Tyms – Thymidylate synthase in Mus musculus

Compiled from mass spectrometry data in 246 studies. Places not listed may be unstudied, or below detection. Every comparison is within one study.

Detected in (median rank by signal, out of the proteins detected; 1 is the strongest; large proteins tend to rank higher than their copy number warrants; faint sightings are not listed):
* bone marrow inflammatory monocytes [#640 of 6700 (1 study)]
* small cell lung cancer cells [#700 of 5700 (1 study)]
* pancreatic epithelial cells [#900 of 5400 (1 study)]
* neuroblastoma tumor [#1100 of 8200 (2 studies, 1000 to 1200)]
* germinal vesicle oocytes [#780 of 3800 (2 studies, 630 to 920)]
* head [#1100 of 5800 (1 study)]
* oocytes and preimplantation embryos [#740 of 2600 (1 study)]
* spermatogonia [#1200 of 7300 (1 study)]
* somites [#1300 of 7500 (1 study)]
* anterior presomitic mesoderm [#1300 of 7500 (1 study)]
* MutuDC cells [#1200 of 6400 (1 study)]
* retinal progenitor cells [#1100 of 4700 (1 study)]
* posterior presomitic mesoderm [#1300 of 7400 (1 study)]
* pancreatic cancer organoids [#1100 of 5100 (1 study)]
* neural stem cells [#1200 of 6000 (2 studies, 1200 to 1300)]
* CD4+ T cells [#1400 of 7100 (5 studies, 930 to 5000)]
* neocortex [#1200 of 5100 (1 study)]
* Ba/F3 cells [#1200 of 4900 (3 studies, 1100 to 1300)]
* Th2 cells [#1400 of 7200 (2 studies, 1300 to 1500)]
* ML-1 cells [#1400 of 7000 (1 study)]
* oocytes [#1000 of 3600 (4 studies, 510 to 3500)]
* MEF cells [#1300 of 5100 (1 study)]
* thymus [#1600 of 7800 (3 studies, 1200 to 1700)]
* B16-F10 cells [#1600 of 7400 (1 study)]
* pluripotent stem cells [#1500 of 7000 (1 study)]
* T cells [#1500 of 6800 (2 studies, 1200 to 1900)]
* lung adenocarcinoma cells [#1400 of 5500 (1 study)]
* late 1-cell embryo [#1400 of 5200 (2 studies, 1200 to 1500)]
* NSC-34 cells [#1500 of 6300 (1 study)]
* CD8+ T cells [#1600 of 6600 (13 studies, middle half 1400 to 2100)]
* embryonic stem cells [#1400 of 5000 (25 studies, middle half 1100 to 1700)]
* C2C12 myoblasts [#810 of 1700 (1 study)]
* morula [#1100 of 3300 (3 studies, 1100 to 1700)]
* MII oocytes [#1400 of 5200 (3 studies, 1200 to 1500)]
* T-cell blasts [#1300 of 4100 (1 study)]
* bone marrow [#1600 of 6200 (3 studies, 1500 to 1700)]
* late 2-cell embryo [#1500 of 5200 (2 studies, 1200 to 1800)]
* embryo [#1500 of 5400 (2 studies, 1200 to 1800)]
* Hoxb8 progenitor cells [#1400 of 4800 (1 study)]
* spleen [#1800 of 8100 (7 studies, 800 to 3700)]
* spermatocytes [#1700 of 7000 (1 study)]
* LM3 cells [#1600 of 5800 (1 study)]
* muscle satellite cells [#1100 of 2700 (1 study)]
* hematopoietic progenitor cells [#1700 of 6600 (1 study)]
* gastruloids [#1500 of 5000 (1 study)]
* femur [#1700 of 6200 (1 study)]
* bEnd.3 cells [#1600 of 5300 (2 studies, 1500 to 1600)]
* forearm bone [#1700 of 6400 (1 study)]
* embryonic fibroblasts [#1700 of 6400 (20 studies, middle half 1400 to 2400)]
* N9 microglia [#1800 of 6300 (1 study)]
* full-grown oocytes [#1300 of 3200 (2 studies, 1200 to 1300)]
* mIMCD-3 cells [#1600 of 5100 (2 studies, 1500 to 1700)]
* pelvis [#1800 of 6100 (1 study)]
* MH22a cells [#1800 of 6300 (1 study)]
* CLU177 cells [#1500 of 4100 (1 study)]
* blastocyst [#1500 of 4300 (4 studies, 1300 to 1900)]
* AML cells [#1700 of 5600 (1 study)]
* Pfa1 cells [#1500 of 4100 (1 study)]
* MIN6 cells [#2200 of 8300 (1 study)]
* GT1-7 cells [#1400 of 3700 (1 study)]
* blood progenitor cells [#2200 of 8300 (1 study)]
* fetal liver HSPCs [#1500 of 3800 (1 study)]
* cytotoxic T cells [#2000 of 6600 (5 studies, 1800 to 2400)]
* CGR8 cells [#1900 of 6000 (1 study)]
* metaphase II oocytes [#1000 of 1600 (1 study)]
* 8-cell embryo [#1600 of 3900 (2 studies, 1300 to 1800)]
* pre-B cells [#1400 of 3000 (2 studies, 1000 to 1800)]
* activated splenocytes [#1900 of 5000 (1 study)]
* 1-cell embryo [#1200 of 2000 (2 studies, 950 to 1400)]
* CT26 cells [#1200 of 2100 (1 study)]
* 2-cell embryo [#1100 of 1800 (2 studies, 1000 to 1300)]
* C2C12 cells [#2100 of 6100 (2 studies, 1900 to 2200)]
* lymph node T cells [#2200 of 7000 (1 study)]
* back skin [#1600 of 3600 (1 study)]
* γδT17 cells [#2100 of 6100 (1 study)]
* AML12 cells [#2100 of 5600 (2 studies, 1700 to 2400)]
* intestinal organoids [#2000 of 5300 (2 studies, 1900 to 2100)]
* kidney medullary cells [#1800 of 4200 (1 study)]
* lung tumor-derived cells [#1200 of 1800 (1 study)]
* Hoxb8-FL cells [#1500 of 2600 (1 study)]
* tail tendon [#1400 of 2300 (1 study)]
* BV-2 cells [#2300 of 6200 (3 studies, 1600 to 3100)]
* embryonic cerebral cortex [#2300 of 6200 (2 studies, 1400 to 3200)]
* activated CD4+ T cells [#2000 of 4800 (1 study)]
* BMA3.1A7 cells [#2200 of 5500 (1 study)]
* IMG microglial cells [#2700 of 7700 (2 studies, 2500 to 2800)]
* bone marrow pro/pre-B cells [#2000 of 4200 (1 study)]
* MPC3 cells [#1500 of 2500 (1 study)]
* reticulocytes [#1400 of 2000 (1 study)]
* calvaria [#2100 of 4600 (1 study)]
* colon epithelial cells [#2500 of 6200 (2 studies, 1100 to 3800)]
* fibroblasts [#2500 of 6400 (2 studies, 1600 to 3400)]
* lineage-negative bone marrow cells [#2000 of 4000 (1 study)]
* preCFU-E bone marrow progenitors [#2100 of 4400 (1 study)]
* RAW264.7 cells [#2600 of 6200 (1 study)]
* Neuro-2a cells [#2800 of 7200 (2 studies, 2100 to 3400)]
* immortalized macrophages [#2300 of 4900 (1 study)]
* primary myoblasts [#2500 of 6000 (1 study)]
* leukemia stem cells [#2600 of 6100 (2 studies, 2100 to 3100)]
* bone marrow monocytes [#2300 of 4100 (1 study)]
* lung tumor [#2400 of 4400 (1 study)]
* mammary tumor cells [#1800 of 2700 (1 study)]
* intestinal epithelial cells [#3000 of 7300 (1 study)]
* NIH-3T3 cells [#2500 of 4900 (7 studies, 1800 to 3600)]
* muscle stem cells [#3000 of 6900 (1 study)]
* bone marrow neutrophils [#2400 of 4200 (1 study)]
* spinal cord neural stem cells [#2700 of 5400 (1 study)]
* cancer-associated fibroblasts [#2800 of 5500 (1 study)]
* E0771 cells [#2900 of 6000 (1 study)]
* immortalized bone marrow-derived macrophages [#2700 of 5100 (3 studies, 1800 to 3100)]
* cardiac outflow tract [#3000 of 6200 (1 study)]
* cortical astrocytes [#3100 of 6500 (1 study)]
* induced regulatory T cells [#2400 of 3800 (1 study)]
* embryo head [#3400 of 7400 (1 study)]
* preMegE bone marrow progenitors [#2600 of 4200 (1 study)]
* B cells [#3500 of 7500 (1 study)]
* B16 cells [#3000 of 5600 (1 study)]
* mini-oocytes [#3200 of 6000 (1 study)]
* bone marrow-derived macrophages [#3300 of 6300 (5 studies, 1800 to 4800)]
* colon [#4100 of 9400 (2 studies, 2200 to 6000)]
* Hepa 1-6 cells [#3300 of 6100 (2 studies, 2600 to 4000)]
* pancreatic cancer cells [#3600 of 7100 (1 study)]
* J774A.1 cells [#3300 of 5900 (1 study)]
* Th17 cells [#2900 of 4600 (2 studies, 1900 to 3900)]
* iKras PDAC cells [#3100 of 5100 (1 study)]
* pericytes [#3100 of 5000 (1 study)]
* LLC cells [#3300 of 5500 (1 study)]
* colon (Mus musculus with Citrobacter rodentium) [#3100 of 4700 (1 study)]
* kidney [#3500 of 5900 (4 studies, 2100 to 4400)]
* ovary [#3900 of 6900 (2 studies, 3600 to 4100)]
* small intestine [#3700 of 6000 (2 studies, 3100 to 4300)]
* paw skin [#4300 of 6900 (2 studies, 4100 to 4400)]
* lung fibroblasts [#4400 of 7100 (1 study)]
* spinal cord stem cell cultures [#4600 of 7700 (1 study)]
* testis [#5000 of 8900 (2 studies, 4400 to 5700)]
* intestine [#4700 of 7800 (2 studies, 4200 to 5200)]
* hepatoma cells [#5000 of 8600 (1 study)]
* liver [#4500 of 6900 (6 studies, 3300 to 5400)]
* mast cells [#4500 of 6600 (1 study)]
* spinal cord macrophages [#5100 of 8400 (1 study)]
* large intestine [#4900 of 7300 (1 study)]

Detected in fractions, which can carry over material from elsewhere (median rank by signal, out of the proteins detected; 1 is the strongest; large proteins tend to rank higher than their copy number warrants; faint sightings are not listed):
* mesothelial cells, cytosol [#580 of 4200 (1 study)]
* bone marrow, cytoplasm [#1100 of 7300 (1 study)]
* mesothelial cells, membranes [#1100 of 6000 (1 study)]
* C2C12 cells, cytoplasm [#1300 of 6900 (1 study)]
* embryonic stem cells, nucleus [#1100 of 4200 (1 study)]
* small intestinal epithelial cells, cytosol [#1300 of 4900 (1 study)]

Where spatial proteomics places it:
* cytosol [E14TG2a cells]

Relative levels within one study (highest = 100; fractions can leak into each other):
* thymus 100
* BV-2 cells 100, cultured microglia 3, microglia 1
* bone marrow 100, spleen 83, small intestine 39, large intestine 18, down to stomach 11
* fractions of neural stem cells: cytosol 100, whole 57, nucleus 8

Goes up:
* low-quality vs standard-quality feeder layer, medium at 16 h [conditioned medium of lethally irradiated mouse 3T3-J2 fibroblast feeder cells]: 7× (n=3)
* LPS + IL-4 stimulation vs naive [primary B cells from mouse lymph nodes, activated in culture]: quantified only in LPS + IL-4 (n=3)
* activated vs naive [primary B cells from mouse lymph nodes]: quantified only in Activated control (n=3)
* LPS and IL-4 (24 h) vs naive [CD19+ B cells sorted from lymph nodes of adult C57BL/6 mice]: quantified only in LPS + IL-4 (n=3)
* anti-CD40 (40 h) vs naive [B cells purified from lymph nodes of adult C57BL/6 mice]: quantified only in CD40 (n=3)
* anti-CD40 + IL-4 (40 h) vs naive [B cells purified from lymph nodes of adult C57BL/6 mice]: quantified only in CD40 + IL-4 (n=3)
* anti-IgM (40 h) vs naive [B cells purified from lymph nodes of adult C57BL/6 mice]: quantified only in IgM (n=3)
* anti-IgM + anti-CD40 (40 h) vs naive [B cells purified from lymph nodes of adult C57BL/6 mice]: quantified only in IgM + CD40 (n=3); this study has 2 more such comparisons
* leukemia with heterozygous mutant IL7R vs control pro/pre-B cells [sorted CD45-intermediate B220-intermediate IgM-negative pro- and pre-B cell precursors from bone marrow of mice]: 1.8× (n=3)
* T-cadherin siRNA vs control siRNA [C2C12 mouse myotubes]: 1.8× (n=4)
* day 3 vs day 0 of reprogramming, CYLD-deficient [mouse embryonic fibroblasts and early iPSC colonies during reprogramming with Yamanaka factors]: 1.6× (n=3)
* 96 h vs 0 h [mouse embryonic stem cell-derived gastruloids]: 1.6× (n=3)
* 120 h vs 0 h [mouse embryonic stem cell-derived gastruloids]: 1.7× (n=3)
* LPS (6 h) vs untreated, in MARCKS knockout cells [immortalized mouse macrophages with CRISPR MARCKS knockout]: 1.6× (n=3)
* LPS (24 h) vs untreated, in MARCKS knockout cells [immortalized mouse macrophages with CRISPR MARCKS knockout]: 1.7× (n=3)
* ethanol vs untreated, in wild-type cells [mouse kidney medullary (KM) cells]: 3.5× (n=3)
* ethanol vs untreated, in Bbs4 knockout cells [mouse kidney medullary (KM) cells]: 4.4× (n=3)
* CCl4 vs olive oil control [liver of male C57BL/6 mice]: 1.7× (n=3)
* 24 h activation with anti-CD3/CD28 vs resting, young mice [naive CD4+ T cells purified from spleens of mice]: quantified only in young activated (n=3)
* postnatal day 5 vs day 2 [oocytes isolated from mouse ovaries]: 3.9× (n=6)
* postnatal day 10 vs day 5 [oocytes isolated from mouse ovaries]: 1.7× (n=6)
* DMXAA (4 h) vs DMSO [serum-free conditioned medium of mouse RAW264.7 macrophage cells]: 2.3× (n=3)
* activated (CD11a-positive) vs control (CD11a-negative) CD4+ T cells, in P2rx7 knockout mice [flow-sorted splenic CD4+ T cells from Plasmodium chabaudi-infected mice at day 6 of infection]: quantified only in P2rx7-/- activated (n=3)

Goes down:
* Eif4a1 knockout vs wild type [splenic B cells from Cd23-cre mice activated for 24 h on CD40L-expressing feeder cells with IL-4]: 13× (n=3)
* Myc knockout vs control [splenic follicular B cells from mice, sorted and activated in culture with anti-IgM and IL-4 for 24 h]: 5× (n=3)
* rapamycin vs no rapamycin, both with anti-IgM + anti-CD40 + IL-4 [primary B cells from mouse lymph nodes, activated in culture]: 3.4× (n=3)
* MYCi361 vs untreated, both activated [primary B cells from mouse lymph nodes]: 1.8× (n=3)
* quizartinib (24 h) vs untreated [mouse Ba/F3 cells expressing FLT3-ITD with the insertion in the juxtamembrane domain]: 1.9× (n=4)
* mTOR inhibitor (5 days) vs normal E4.5 [single pre-implantation mouse embryos]: 2.3× (n=4)
* Compound 27 Elovl1 inhibitor (7 days) vs vehicle [membrane fraction of bone marrow cells from INR leukemic mice co-cultured with bone marrow endothelial cells]: 1.6× (n=3)
* CYLD-deficient vs wild-type, day 3 of reprogramming [mouse embryonic fibroblasts and early iPSC colonies during reprogramming with Yamanaka factors]: 1.8× (n=3)
* 2iL to serum/LIF for 7 days vs 2iL [mouse E14Tg2a embryonic stem cells]: 1.6× (n=3)
* Ctu1 knockout vs control, both with 50 nM rapamycin [mouse EPP2 pancreatic cancer cells with doxycycline-induced Cas9]: 1.6× (n=5)
* Elp3 knockout vs control, both with 50 nM rapamycin [mouse EPP2 pancreatic cancer cells with doxycycline-induced Cas9]: 1.9× (n=5)
* 50 nM rapamycin (40 h) vs DMSO in Ctu1 knockout cells [mouse EPP2 pancreatic cancer cells with doxycycline-induced Cas9]: 1.6× (n=5)
* 50 nM rapamycin (40 h) vs DMSO in Elp3 knockout cells [mouse EPP2 pancreatic cancer cells with doxycycline-induced Cas9]: 1.6× (n=5)
* day 4 neutrophils vs day 0 progenitors, control cells [neutrophils differentiated from mouse Hoxb8 cells for 4 days vs mouse Hoxb8 cell-derived progenitors, before differentiation]: 3.8× (n=3)
* differentiated enterocyte-like state (Wnt inhibition with IWP-2) vs crypt-like state (Wnt stimulation with CHIR99021) [mini-gut organoids grown from mouse Lgr5+ intestinal stem cells in Matrigel]: 4× (n=3)
* differentiated (Wnt inhibition, IWP-2) vs crypt-like (Wnt stimulation, CHIR99021) [mini-gut organoids grown in Matrigel from mouse Lgr5+ intestinal stem cells]: 4× (n=3)
* 4-OHT-induced Cdk8 deletion (Cdk8/19 knockout) vs ethanol vehicle [small intestinal organoids from VillinCreER T2 Cdk8 flox/flox Cdk19 knockout mice]: 1.5× (n=3)
* Mycobacterium tuberculosis infection (MOI 5, 24 h) vs uninfected [J774.2 mouse macrophage cells]: 2.8× (n=3)
* 4 weeks vs 1 week of age [kidney of C57BL/6J mice]: 2× (n=10)
* NPLC0393 vs no NPLC0393, both with CCl4 [liver of male C57BL/6 mice]: 1.4× (n=3)
* 4 weeks vs 1 week of age [liver of C57BL/6J mice]: 2.6× (n=10)
* 450 mOsm/l medium vs 350 mOsm/l control, both at 37 °C [quiescent primary lung fibroblasts from mice, grown to confluence in culture]: 1.9× (n=2)
* osmotic stress (sucrose 450 mosm/L, 24 h) vs control medium, both mock transfected [mouse embryonic fibroblast (MEF) cells]: 1.9× (n=5)
* Ndufs4 knockout vs non-targeting control [allograft tumors of mouse melanoma cells grown in C57BL/6 mice]: 1.9× (n=4)
* 4F mini-oocytes (day 21) vs in vivo fully grown oocytes [oocyte-like cells (mini-oocytes) induced in culture from mouse embryonic stem cells vs fully grown oocytes collected from ovaries of mice]: 5.7× (n=3)
* 8F mini-oocytes (day 21) vs in vivo fully grown oocytes [oocyte-like cells (mini-oocytes) induced in culture from mouse embryonic stem cells vs fully grown oocytes collected from ovaries of mice]: 5.3× (n=3)
* E15.5 vs E14 [neocortex lysate of CD-1 mice]: 2.7× (n=3)
* valinomycin vs vehicle [mouse NIH-3T3 fibroblasts]: 1.7× (n=3)
* cycloheximide vs control [mouse NIH/3T3 fibroblasts]: 2.4× (n=4)
* ERK inhibitor (24 h) vs DMSO [primary myoblasts isolated from mouse gastrocnemius muscle and expanded in culture]: quantified only in DMSO control (n=3)
* LPS vs untreated, in ROSA control knockout cells [RAW264.7-Dox-Cas9 mouse macrophage cells with Cas9 induced by doxycycline]: 1.6× (n=3)
* zygotene vs leptotene spermatocytes [sorted male germ cells from mouse testis]: 3.1× (n=3)
* 4 weeks vs 1 week of age [spleen of C57BL/6J mice]: 2.7× (n=10)
* 8 weeks vs 4 weeks of age [spleen of C57BL/6J mice]: 3.1× (n=10)
* fluvastatin pre-treatment vs none, both LPS + IL-4 in normal medium [splenic B cells from adult C57BL/6J mice]: 1.6× (n=4)

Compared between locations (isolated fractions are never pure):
* nucleus vs whole cell input [mouse neural stem cells]: 7× lower (n=4)
* nucleus vs cytosol [mouse neural stem cells]: 12× lower (n=4)
* exosomes vs parental cell lysate [Mus musculus T-cell blasts]: 1.6× higher (n=3)
* thymus vs spleen [Mus musculus]: quantified only in thymus (n=3)